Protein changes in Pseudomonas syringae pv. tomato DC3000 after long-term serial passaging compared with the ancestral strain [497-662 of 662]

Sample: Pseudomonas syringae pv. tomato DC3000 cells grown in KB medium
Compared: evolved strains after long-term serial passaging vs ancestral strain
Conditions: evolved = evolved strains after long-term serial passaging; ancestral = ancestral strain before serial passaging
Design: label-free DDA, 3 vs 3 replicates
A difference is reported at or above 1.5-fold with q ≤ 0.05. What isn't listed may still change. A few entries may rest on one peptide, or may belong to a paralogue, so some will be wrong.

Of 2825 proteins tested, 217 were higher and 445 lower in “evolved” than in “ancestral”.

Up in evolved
id	description	factor	consistent replicates	q
PSPTO_4499	CRM domain-containing protein	1.5x	3/3	0.01
ttcA	tRNA-cytidine(32) 2-sulfurtransferase	1.5x	3/3	0.008
PSPTO_2310		1.5x	3/3	0.004
PSPTO_0646		1.5x	3/3	0.01
PSPTO_3162	Probable transcriptional regulatory protein PSPTO_3162	1.5x	3/3	0.007
PSPTO_1593	S1 motif domain-containing protein	1.5x	3/3	0.02
rplP	Large ribosomal subunit protein uL16	1.5x	3/3	0.02

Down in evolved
id	name	factor	consistent replicates	q
PSPTO_3232	VOC domain-containing protein	2.3x	3/3	0.02
PSPTO_0927	Pilin	2.3x	3/3	0.002
PSPTO_1866	Transcriptional regulator, TetR family	2.3x	3/3	0.02
PSPTO_4657	Zinc metallopeptidase, putative	2.3x	3/3	0.001
PSPTO_1923	Pilus assembly protein PilZ	2.3x	3/3	0.005
PSPTO_3666	Polysaccharide deacetylase family protein	2.3x	3/3	0.03
PSPTO_1928		2.3x	3/3	0.0002
PSPTO_1738	TenA family transcriptional regulator	2.3x	3/3	0.0009
PSPTO_4294		2.2x	3/3	0.003
PSPTO_1822		2.2x	3/3	0.05
PSPTO_3103	Transcriptional regulator, putative	2.2x	3/3	0.0008
PSPTO_0496		2.2x	3/3	0.05
PSPTO_0455		2.2x	3/3	0.0006
mscL	Large-conductance mechanosensitive channel	2.2x	3/3	0.001
PSPTO_1497	Chemotaxis protein CheA	2.2x	3/3	0.002
PSPTO_1910	SH3b domain-containing protein	2.2x	3/3	0.0006
PSPTO_3781	Uncharacterized protein	2.2x	3/3	0.001
PSPTO_0436	Haloacid dehalogenase-like hydrolase	2.2x	3/3	0.04
PSPTO_1966		2.2x	3/3	0.02
clpS	ATP-dependent Clp protease adapter protein ClpS	2.2x	3/3	0.03
PSPTO_1119	Oxidoreductase, short chain dehydrogenase/reductase family	2.2x	3/3	0.007
PSPTO_0499	Pyrroloquinoline quinone biosynthesis protein PqqE	2.2x	3/3	0.004
PSPTO_B0024	Resolvase, putative	2.2x	3/3	0.01
PSPTO_4191	peptidoglycan glycosyltransferase	2.2x	2/2	0.05
PSPTO_1333	ATPase	2.1x	3/3	0.01
PSPTO_4754	HEPN AbiJ-N-terminal domain-containing protein	2.1x	3/3	0.01
PSPTO_1246	PhoH-like protein	2.1x	3/3	0.001
PSPTO_3637	Flagellar biosynthetic protein FlhB	2.1x	3/3	0.01
PSPTO_1931	Nuclear transport factor 2 family protein	2.1x	3/3	0.001
PSPTO_0092	Aldehyde dehydrogenase family protein	2.1x	3/3	0.0002
PSPTO_4839	DUF2333 family protein	2.1x	3/3	0.0002
PSPTO_4885	Branched-chain amino acid ABC transporter, periplasmic amino acid-binding protein	2x	3/3	0.01
PSPTO_3665	5-hydroxyisourate hydrolase	2x	3/3	0.01
PSPTO_0173		2x	3/3	0.001
PSPTO_2059	Circularly permuted ATP-grasp type 2 domain-containing protein	2x	3/3	0.02
msrP	Protein-methionine-sulfoxide reductase catalytic subunit MsrP	2x	3/3	0.02
PSPTO_3538	Bacterial transferase, hexapeptide repeat protein	2x	3/3	0.004
ihfB	Integration host factor subunit beta	2x	3/3	0.001
PSPTO_5175	DUF3455 domain-containing protein	2x	3/3	0.0002
PSPTO_3307		2x	3/3	0.009
PSPTO_0127		2x	3/3	0.002
PSPTO_4484	BON domain-containing protein	2x	3/3	0.0008
PSPTO_0925		2x	3/3	0.008
PSPTO_2912	Glutamine ABC transporter, periplasmic amino acid-binding protein	2x	3/3	0.02
PSPTO_4193	Iron utilization protein, putative	2x	3/3	0.004
PSPTO_2029	Oxidoreductase, zinc-binding protein	2x	3/3	0.002
PSPTO_3885		1.9x	3/3	0.002
PSPTO_3705	3-hydroxyisobutyryl-CoA hydrolase	1.9x	2/2	0.009
PSPTO_3176	Neutral metalloproteinase	1.9x	3/3	0.005
PSPTO_5499		1.9x	3/3	0.002
PSPTO_2071	Outer membrane receptor protein	1.9x	3/3	0.02
aguA	Agmatine deiminase	1.9x	3/3	0.001
PSPTO_1365		1.9x	3/3	0.009
PSPTO_0333	Conserved domain protein	1.9x	3/3	0.02
PSPTO_1916	3-oxoacyl-(Acyl-carrier-protein) synthase III, putative	1.9x	3/3	0.02
PSPTO_4124	Collagen-like protein	1.9x	3/3	0.009
cheB3	Protein-glutamate methylesterase/protein-glutamine glutaminase 3	1.9x	3/3	0.03
PSPTO_2667	Spermidine/putrescine ABC transporter, periplasmic spermidine/putrescine-binding protein, putative	1.9x	3/3	0.01
PSPTO_0572	Bacteriocin, putative	1.8x	3/3	0.003
PSPTO_2623	Phenazine biosynthesis protein, PhzF family	1.8x	3/3	0.01
PSPTO_0451	Retropepsin-like aspartic endopeptidase domain-containing protein	1.8x	3/3	0.002
PSPTO_1343	Dipeptidase, putative	1.8x	3/3	0.001
PSPTO_2756	Outer membrane efflux protein	1.8x	3/3	0.05
PSPTO_0380	MAPEG family protein	1.8x	3/3	0.006
PSPTO_2620	CBS domain protein	1.8x	3/3	0.005
PSPTO_1600	ABC transporter, periplasmic substrate-binding protein, putative	1.8x	3/3	0.006
PSPTO_2216	4-hydroxybenzoyl-CoA thioesterase domain protein	1.8x	3/3	0.03
PSPTO_4559	Dipeptide ABC transporter, periplasmic dipeptide-binding protein	1.8x	3/3	0.004
PSPTO_2377	Secreted protein	1.8x	3/3	0.01
PSPTO_0301		1.8x	3/3	0.0008
PSPTO_5340	MFS permease-like protein	1.8x	3/3	0.02
PSPTO_1881	Aldehyde dehydrogenase family protein	1.8x	3/3	0.01
PSPTO_3163	enoyl-CoA hydratase	1.8x	3/3	0.006
PSPTO_1005		1.8x	3/3	0.04
PSPTO_3306	Phospholipase/carboxylesterase family protein	1.8x	3/3	0.008
PSPTO_0098	FAD dependent oxidoreductase domain-containing protein	1.8x	3/3	0.04
PSPTO_0732	Uncharacterized protein	1.8x	3/3	0.002
PSPTO_0882	Uncharacterized protein	1.8x	3/3	0.04
PSPTO_4363		1.8x	3/3	0.03
PSPTO_2127	Universal stress protein family	1.8x	3/3	0.0006
PSPTO_4380	2,3-dihydroxy-2,3-dihydro-p-cumate dehydrogenase	1.7x	3/3	0.003
PSPTO_0256		1.7x	3/3	0.04
PSPTO_5453	Oxidoreductase, aldo/keto reductase family	1.7x	3/3	0.006
PSPTO_5253		1.7x	3/3	0.002
PSPTO_0750	P-type Cu(+) transporter	1.7x	3/3	0.02
PSPTO_5147	Polyhydroxyalkanoate granule-associated protein PhaF	1.7x	3/3	0.001
PSPTO_1677	Dienelactone hydrolase family protein	1.7x	3/3	0.002
PSPTO_4359	Conserved domain protein	1.7x	3/3	0.003
PSPTO_2680		1.7x	3/3	0.002
PSPTO_4308		1.7x	3/3	0.03
PSPTO_4639	Cyclic diguanosine monophosphate-binding protein	1.7x	3/3	0.04
PSPTO_2399		1.7x	3/3	0.02
PSPTO_3636	Flagellar hook-length control protein-like C-terminal domain-containing protein	1.7x	3/3	0.02
PSPTO_0420	Rhodanese-like domain protein	1.7x	3/3	0.002
PSPTO_4115	Lipoprotein SlyB, putative	1.7x	3/3	0.01
PSPTO_0176	LysM domain protein	1.7x	3/3	0.008
PSPTO_3362	Acetyltransferase, GNAT family	1.7x	3/3	0.006
phhB	Pterin-4-alpha-carbinolamine dehydratase	1.7x	3/3	0.002
PSPTO_0091	(S)-ureidoglycine aminohydrolase cupin domain-containing protein	1.7x	3/3	0.006
PSPTO_3625	Sulfate ABC transporter, periplasmic sulfate-binding protein	1.7x	3/3	0.002
PSPTO_1164	OmpA family protein	1.7x	3/3	0.01
PSPTO_3903	DUF748 domain-containing protein	1.7x	3/3	0.05
PSPTO_1085	DUF2513 domain-containing protein	1.7x	3/3	0.02
PSPTO_4555	DUF541 domain-containing protein	1.7x	3/3	0.001
PSPTO_4222		1.7x	3/3	0.005
PSPTO_0602	DUF805 domain-containing protein	1.7x	3/3	0.003
PSPTO_3527	Probable lipid kinase YegS-like	1.7x	3/3	0.002
PSPTO_0137	TIGR02444 family protein	1.7x	3/3	0.02
PSPTO_4066	Conserved domain protein	1.7x	3/3	0.02
PSPTO_0087	Bacterial extracellular solute-binding protein, family 5	1.7x	3/3	0.001
PSPTO_0229		1.7x	3/3	0.03
PSPTO_2458	GAD-like domain protein	1.7x	3/3	0.01
PSPTO_5317	Antioxidant, AhpC/Tsa family	1.6x	3/3	0.001
glgB	1,4-alpha-glucan branching enzyme GlgB	1.6x	3/3	0.02
PSPTO_2251	CHAD domain-containing protein	1.6x	3/3	0.04
PSPTO_4087	3-phosphoglycerate kinase	1.6x	3/3	0.05
PSPTO_0409	TldD/PmbA family protein	1.6x	3/3	0.02
PSPTO_0413	HDOD domain-containing protein	1.6x	3/3	0.02
alc	Probable allantoicase	1.6x	3/3	0.01
PSPTO_4561		1.6x	3/3	0.02
PSPTO_2755	AcrB/AcrD/AcrF family protein	1.6x	3/3	0.04
PSPTO_3783	DUF2491 family protein	1.6x	3/3	0.002
PSPTO_0751	Conserved domain protein	1.6x	3/3	0.04
PSPTO_4822		1.6x	3/3	0.02
PSPTO_B0023	Uncharacterized protein	1.6x	3/3	0.04
katG	Catalase-peroxidase	1.6x	3/3	0.003
PSPTO_4098		1.6x	3/3	0.02
PSPTO_4973	ADP-ribose pyrophosphatase	1.6x	3/3	0.02
PSPTO_0105	DNA-binding protein	1.6x	3/3	0.03
PSPTO_3079	NAD(P)-binding domain-containing protein	1.6x	3/3	0.008
PSPTO_4224		1.6x	3/3	0.003
PSPTO_1564	Lipoprotein NlpD, putative	1.6x	3/3	0.03
PSPTO_3080	NADH:flavin oxidoreductase / NADH oxidase family	1.6x	3/3	0.02
PSPTO_1608	Glucose/Sorbosone dehydrogenase domain-containing protein	1.6x	3/3	0.003
PSPTO_0783		1.6x	3/3	0.03
PSPTO_2220	DUF4892 domain-containing protein	1.6x	3/3	0.04
PSPTO_2040		1.6x	3/3	0.02
PSPTO_3115	Lipoprotein	1.6x	3/3	0.02
cynS	Cyanate hydratase	1.6x	3/3	0.02
PSPTO_4868	histidine kinase	1.6x	3/3	0.04
PSPTO_3058	Glycine betaine ABC transporter, periplasmic glycine betaine-binding protein	1.6x	3/3	0.03
PSPTO_5310	Glutamine synthetase	1.6x	3/3	0.02
PSPTO_0236	EAL domain protein	1.6x	3/3	0.04
PSPTO_4091	ABC transporter, ATP-binding/permease protein	1.6x	3/3	0.01
PSPTO_2973		1.6x	3/3	0.008
PSPTO_2128	Response regulator	1.5x	3/3	0.04
PSPTO_2193	START domain-containing protein	1.5x	3/3	0.005
PSPTO_0926		1.5x	3/3	0.03
PSPTO_1197	YebG family protein	1.5x	3/3	0.002
PSPTO_3923	Membrane protein, putative	1.5x	3/3	0.04
PSPTO_1274	Cold shock domain family protein	1.5x	3/3	0.03
PSPTO_3456	3-oxoadipate CoA-transferase	1.5x	3/3	0.03
PSPTO_0547	PrkA AAA domain-containing protein	1.5x	3/3	0.02
PSPTO_2742		1.5x	3/3	0.006
PSPTO_2719	Enoyl-CoA hydratase/isomerase family protein	1.5x	3/3	0.02
PSPTO_2371		1.5x	3/3	0.03
PSPTO_1417	Glycine zipper 2TM domain-containing protein	1.5x	3/3	0.03
PSPTO_1965	Hpt domain protein	1.5x	3/3	0.01
PSPTO_4845	Alpha-2-macroglobulin	1.5x	3/3	0.004